Mus musculus Cog1 – Conserved oligomeric Golgi complex subunit 1

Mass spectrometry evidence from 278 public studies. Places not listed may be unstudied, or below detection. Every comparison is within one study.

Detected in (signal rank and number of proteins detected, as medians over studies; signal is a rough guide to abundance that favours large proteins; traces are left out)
- proximal colon [rank 1200 of 5900 (1 study)]
- pancreatic islets [rank 1500 of 7200 (4 studies, 970 to 2800)]
- B16-F10 cells [rank 1600 of 7400 (1 study)]
- spinal cord macrophages [rank 1700 of 8400 (1 study)]
- distal colon [rank 1400 of 6000 (1 study)]
- muscle stem cells [rank 1600 of 6900 (1 study)]
- MIN6 cells [rank 1600 of 5600 (2 studies, 1300 to 1800)]
- E0771 cells [rank 1600 of 6000 (1 study)]
- round spermatids [rank 1700 of 6100 (2 studies, 1100 to 2200)]
- Th2 cells [rank 1900 of 7200 (2 studies, 1800 to 1900)]
- intestinal crypts [rank 1500 of 4100 (1 study)]
- colon epithelial cells [rank 1700 of 5800 (4 studies, 1300 to 2800)]
- Paneth cells (Mus musculus with Salmonella enterica) [rank 1500 of 4600 (1 study)]
- podocytes [rank 2000 of 7400 (1 study)]
- Paneth cells [rank 1600 of 4600 (1 study)]
- subcutaneous adipose tissue [rank 2200 of 8700 (1 study)]
- sublingual gland [rank 1500 of 3900 (1 study)]
- visceral adipose tissue [rank 2200 of 8700 (1 study)]
- testis [rank 2000 of 6600 (6 studies, 750 to 5800)]
- ML-1 cells [rank 2100 of 7000 (1 study)]
- late 2-cell embryo [rank 1800 of 5200 (2 studies, 1600 to 1900)]
- ileum [rank 1900 of 6100 (1 study)]
- IMG microglial cells [rank 2200 of 7700 (2 studies, 1000 to 3300)]
- submandibular gland [rank 1600 of 3900 (1 study)]
- fibroblasts [rank 2300 of 7900 (1 study)]
- cancer-associated fibroblasts [rank 1900 of 5500 (1 study)]
- urine [rank 1200 of 2000 (1 study)]
- late 1-cell embryo [rank 2000 of 5200 (2 studies, 1700 to 2200)]
- RAW264.7 cells [rank 2000 of 5500 (2 studies, 630 to 3500)]
- spermatocytes [rank 2300 of 7000 (1 study)]
- colon (Mus musculus with Citrobacter rodentium) [rank 1900 of 4700 (1 study)]
- glomeruli [rank 2900 of 9700 (1 study)]
- liver endothelial cells [rank 1900 of 4100 (1 study)]
- intestine [rank 2600 of 7800 (2 studies, 490 to 4700)]
- MII oocytes [rank 2100 of 5200 (2 studies, 2100 to 2200)]
- anterior presomitic mesoderm [rank 2600 of 7500 (1 study)]
- posterior presomitic mesoderm [rank 2600 of 7400 (1 study)]
- pericytes [rank 2100 of 5000 (1 study)]
- somites [rank 2600 of 7500 (1 study)]
- B16 cells [rank 2300 of 5600 (1 study)]
- activated B cells [rank 2700 of 7800 (2 studies, 2300 to 3100)]
- cortical neurons (Mus musculus with West Nile virus) [rank 2200 of 4800 (1 study)]
- spermatogonia [rank 2700 of 7300 (1 study)]
- induced regulatory T cells [rank 1900 of 3800 (1 study)]
- B cells [rank 2600 of 6800 (2 studies, 1300 to 3900)]
- cortical neurons [rank 2700 of 6900 (3 studies, 1900 to 4000)]
- cortical GFP-negative cells [rank 2100 of 3900 (2 studies, 1900 to 2200)]
- brown adipose tissue [rank 2600 of 6300 (2 studies, 2500 to 2700)]
- gastric epithelial cells [rank 2200 of 4400 (1 study)]
- MutuDC cells [rank 2700 of 6400 (1 study)]
- sperm [rank 2300 of 4600 (2 studies, 1900 to 2700)]
- embryo [rank 2500 of 5400 (2 studies, 2000 to 2900)]
- large intestine [rank 2900 of 7300 (1 study)]
- liver sinusoidal endothelial cells [rank 2800 of 6500 (1 study)]
- kidney glomerulus [rank 3200 of 8800 (1 study)]
- pancreas [rank 2900 of 7000 (3 studies, 1700 to 3000)]
- cytotoxic T cells [rank 2800 of 6600 (5 studies, 1400 to 3600)]
- lymph node T cells [rank 2900 of 7000 (1 study)]
- embryonic stem cells [rank 2800 of 6100 (13 studies, middle half 2600 to 3200)]
- retina [rank 2700 of 5900 (4 studies, 2100 to 3800)]
- alveolar macrophages [rank 2300 of 4000 (1 study)]
- CGR8 cells [rank 2800 of 6000 (1 study)]
- small intestine [rank 2800 of 6000 (2 studies, 2400 to 3100)]
- intestinal epithelial cells [rank 3100 of 7300 (1 study)]
- embryonic fibroblasts [rank 2900 of 6700 (15 studies, middle half 2700 to 3500)]
- colon [rank 2500 of 4800 (7 studies, 1200 to 3500)]
- BV-2 cells [rank 3100 of 7100 (2 studies, 2500 to 3600)]
- dorsal root ganglion [rank 3200 of 7900 (3 studies, 1300 to 3300)]
- stomach [rank 3200 of 7700 (3 studies, 2600 to 4300)]
- embryo head [rank 3200 of 7400 (1 study)]
- naive CD4+ T cells [rank 2500 of 4500 (1 study)]
- lung neutrophils [rank 2500 of 4200 (1 study)]
- oocytes [rank 2700 of 4800 (2 studies, 2600 to 2700)]
- blood progenitor cells [rank 3500 of 8300 (1 study)]
- subcutaneous white adipose tissue [rank 2900 of 5900 (2 studies, 2200 to 3700)]
- preosteoclasts [rank 2900 of 5600 (1 study)]
- lung adenocarcinoma cells [rank 2900 of 5500 (1 study)]
- kidney [rank 3200 of 6700 (10 studies, middle half 2600 to 4000)]
- MH22a cells [rank 3100 of 6300 (1 study)]
- heart left ventricle [rank 2300 of 3600 (2 studies, 1400 to 3300)]
- skin fibroblasts [rank 2900 of 5400 (1 study)]
- immortalized bone marrow-derived macrophages [rank 2900 of 5400 (2 studies, 2400 to 3300)]
- bone marrow-derived macrophages [rank 3100 of 6300 (6 studies, 1700 to 3300)]
- reprogrammed hepatocytes [rank 2400 of 3800 (1 study)]
- colon epithelium (Mus musculus with Citrobacter rodentium) [rank 3100 of 6300 (1 study)]
- brain endothelial cells [rank 3400 of 7200 (1 study)]
- bone marrow [rank 3500 of 7600 (2 studies, 2800 to 4100)]
- hepatocytes [rank 3400 of 7100 (2 studies, 2600 to 4200)]
- bEnd.3 cells [rank 2900 of 5300 (2 studies, 2600 to 3300)]
- midbrain [rank 2900 of 5100 (1 study)]
- gastruloids [rank 2900 of 5000 (1 study)]
- ovary [rank 3600 of 7900 (1 study)]
- iKras PDAC cells [rank 2900 of 5100 (1 study)]
- cecum [rank 2700 of 4200 (1 study)]
- C2C12 cells [rank 3200 of 6100 (2 studies, 2600 to 3800)]
- nucleus pulposus [rank 2700 of 4300 (1 study)]
- liver [rank 3200 of 5900 (35 studies, middle half 2600 to 3600)]
- spinal cord neural stem cells [rank 3000 of 5400 (1 study)]
- striatum [rank 3500 of 7000 (2 studies, 2900 to 4100)]
- calvarial osteoblasts [rank 2900 of 4800 (1 study)]
- NIH-3T3 cells [rank 3500 of 6800 (3 studies, 2600 to 4300)]
- N9 microglia [rank 3400 of 6300 (1 study)]
- Neuro-2a cells [rank 3700 of 7200 (2 studies, 2900 to 4500)]
- hippocampal neurons [rank 3700 of 7300 (2 studies, 3400 to 4000)]
- primary myoblasts [rank 3300 of 6000 (1 study)]
- CD8+ T cells [rank 3600 of 6800 (10 studies, middle half 2800 to 4100)]
- cultured microglia [rank 3700 of 7000 (1 study)]
- head [rank 3300 of 5800 (1 study)]
- immortalized macrophages [rank 3100 of 4900 (1 study)]
- gonadal white adipocytes [rank 3900 of 7600 (1 study)]
- BMA3.1A7 cells [rank 3300 of 5500 (1 study)]
- bone marrow inflammatory monocytes [rank 3600 of 6700 (1 study)]
- mast cells [rank 3600 of 6600 (1 study)]
- LLC cells [rank 3300 of 5500 (1 study)]
- thymus [rank 4000 of 7900 (2 studies, 3800 to 4100)]
- tenocytes [rank 3500 of 6200 (1 study)]
- microglia [rank 3700 of 7000 (3 studies, 2100 to 4100)]
- AML cells [rank 3400 of 5600 (1 study)]
- Ba/F3 cells [rank 3300 of 5300 (2 studies, 2900 to 3700)]
- heart [rank 3400 of 5400 (6 studies, 2600 to 4600)]
- thoracic aorta [rank 4100 of 7900 (1 study)]
- NSC-34 cells [rank 3700 of 6300 (1 study)]
- lung [rank 3900 of 7000 (9 studies, middle half 3300 to 4000)]
- pancreatic cancer organoids [rank 3400 of 5100 (1 study)]
- spleen [rank 4200 of 7800 (8 studies, middle half 3100 to 4700)]
- cortical astrocytes [rank 3800 of 6500 (1 study)]
- brain [rank 4100 of 7500 (8 studies, middle half 3700 to 4500)]
- T cells [rank 3900 of 6800 (2 studies, 3600 to 4200)]
- hippocampus [rank 4100 of 7300 (5 studies, 2400 to 4700)]
- primary neurons [rank 4600 of 9200 (1 study)]
- cardiac outflow tract [rank 3800 of 6200 (1 study)]
- gonadal adipose tissue [rank 3800 of 6400 (1 study)]
- J774A.1 cells [rank 3700 of 5900 (1 study)]
- Th17 cells [rank 3700 of 6000 (1 study)]
- lung tumor [rank 3600 of 5500 (1 study)]
- kidney tubules [rank 3800 of 6100 (2 studies, 3400 to 4100)]
- blood myeloid cells [rank 3800 of 6000 (1 study)]
- glomerulus [rank 3900 of 6300 (3 studies, 3400 to 4000)]
- paw skin [rank 4100 of 6900 (2 studies, 4000 to 4200)]
- Hepa 1-6 cells [rank 4300 of 7800 (1 study)]
- spinal cord [rank 4100 of 6900 (1 study)]
- thalamus [rank 4600 of 8800 (1 study)]
- sciatic nerve [rank 4200 of 7100 (2 studies, 3600 to 4800)]
- MEF cells [rank 3600 of 5100 (1 study)]
- CD4+ T cells [rank 4300 of 7200 (4 studies, 3700 to 4800)]
- mIMCD3 cells [rank 3700 of 5400 (1 study)]
- γδT17 cells [rank 3900 of 6100 (1 study)]
- peritoneal macrophages [rank 4200 of 6800 (1 study)]
- spinal cord stem cell cultures [rank 4500 of 7700 (1 study)]
- femur [rank 4000 of 6200 (1 study)]
- pluripotent stem cells [rank 4300 of 7000 (1 study)]
- hepatoma cells [rank 4900 of 8600 (1 study)]
- cortex [rank 4300 of 6700 (1 study)]
- forebrain [rank 4700 of 7600 (1 study)]
- forearm bone [rank 4400 of 6400 (1 study)]
- cerebral cortex [rank 4500 of 6600 (5 studies, 1600 to 4900)]
- cerebellum [rank 4500 of 6600 (3 studies, 4200 to 4500)]
- pancreatic cancer cells [rank 4800 of 7100 (1 study)]

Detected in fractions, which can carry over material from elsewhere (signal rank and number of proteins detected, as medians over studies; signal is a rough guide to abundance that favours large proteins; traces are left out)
- primary myoblasts, cytoplasm [rank 880 of 3800 (1 study)]

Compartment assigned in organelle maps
- cytoplasm (UniProt gives Golgi) [liver]

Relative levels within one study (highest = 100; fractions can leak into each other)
- small intestine 100, large intestine 83, bone marrow 83, spleen 73, down to gonadal adipose tissue 49
- dorsal root ganglion 100, paw skin 66, dorsal spinal cord 42, sciatic nerve 25

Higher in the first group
- medium from Atg7 knockout adipocytes vs medium from wild type adipocytes, both on high-fat diet — medium conditioned for 24 h by gonadal white adipose tissue adipocytes from high-fat-diet-fed mice — 1.7x (n=4)
- hepatocyte-specific Atg7 knockout vs control — cytoplasmic fraction of livers from 3-month-old C57BL/6 mice — 2.1x
- hepatocyte Atg7 knockout with p62 S351A vs control — cytoplasmic fraction of livers from 3-month-old C57BL/6 mice — 1.9x
- APP NL-G-F knock-in vs wild type, 12 months old — CD11b-positive microglia isolated from cerebrum of mice — 1.7x (n=3)

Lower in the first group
- midostaurin (100 nM, 24 h) vs untreated — subcellular fractions of mouse Ba/F3 cells expressing FLT3-ITD in the juxtamembrane domain — 1.7x (n=3)
- wild-type C. rodentium-attached cells (6 dpi) vs uninfected — EpCAM+ colonic epithelial cells sorted from distal colon of C57BL/6 mice — 1.5x (n=3)
- CRM12 C. rodentium-attached cells (6 dpi) vs uninfected — EpCAM+ colonic epithelial cells sorted from distal colon of C57BL/6 mice — 1.6x (n=3)
- 72 h of epiblast-like cell induction vs untreated — mouse embryonic stem cells (E14TG2a) differentiated towards epiblast-like cells — 1.6x (n=4)
- IgE and IL-4 vs untreated — cultured primary mouse mast cells — 1.7x (n=4)
- 4F mini-oocytes (day 21) vs in vivo fully grown oocytes — oocyte-like cells (mini-oocytes) induced in culture from mouse embryonic stem cells vs fully grown oocytes collected from ovaries of mice — 1.9x (n=3)
- 8F mini-oocytes (day 21) vs in vivo fully grown oocytes — oocyte-like cells (mini-oocytes) induced in culture from mouse embryonic stem cells vs fully grown oocytes collected from ovaries of mice — 1.6x (n=3)
- postnatal day 5 vs day 2 — oocytes isolated from mouse ovaries — 1.6x (n=6)
- 14-week-old vs 4-week-old females — sciatic nerve of C57BL/6J mice — 1.6x (n=3)

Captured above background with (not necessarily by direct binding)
- astrocyte TurboID pull-down vs tdTomato control pull-down, both PBS-injected — streptavidin pull-downs of biotinylated proteins from cortex of adult mice with astrocyte-specific AAV expression — 4.4x (n=3)
- astrocyte TurboID pull-down vs tdTomato control pull-down, both LPS-injected — streptavidin pull-downs of biotinylated proteins from cortex of adult mice with astrocyte-specific AAV expression — 4.8x (n=3)

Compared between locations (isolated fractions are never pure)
- GFP-positive interneurons vs GFP-negative cells, both from sham mice — Mus musculus — 2.9x higher (n=6)
- dorsal spinal cord vs dorsal root ganglia — Mus musculus — 2.3x lower (n=6)
- kidney vs brain — Mus musculus — 1.4x higher (n=2)
- liver vs brain — Mus musculus — 1.3x higher (n=2)

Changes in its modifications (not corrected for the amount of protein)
- S959 phosphorylation (Q9Z160): pilocarpine-induced status epilepticus vs mock treatment, both 4 h after, diazepam given to both — hippocampus of adult male C57BL/6N mice — 1.5x lower (n=4)
- S964 phosphorylation (Q9Z160): high KCl (56 mM, 5 min) vs low KCl (5.6 mM, 5 min) — cultured hippocampal neurons from mouse embryos (DIV21) — 1.9x higher (n=4)
- S964 phosphorylation (Q9Z160): pilocarpine-induced status epilepticus vs mock treatment, both 4 h after, diazepam given to both — hippocampus of adult male C57BL/6N mice — 1.6x lower (n=4)